# PI 18:0_16:0

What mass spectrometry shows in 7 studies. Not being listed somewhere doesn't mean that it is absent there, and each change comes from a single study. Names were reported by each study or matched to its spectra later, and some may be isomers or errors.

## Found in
• left ventricle (Homo sapiens)  2 studies
• MIA PaCa-2 cells (Homo sapiens)  1 study
• RCC4 cells (Homo sapiens)  1 study
• dorsolateral prefrontal cortex (Homo sapiens)  1 study
• glioblastoma stem cells (Homo sapiens)  1 study
• bone marrow-derived macrophages (Mus musculus)  1 study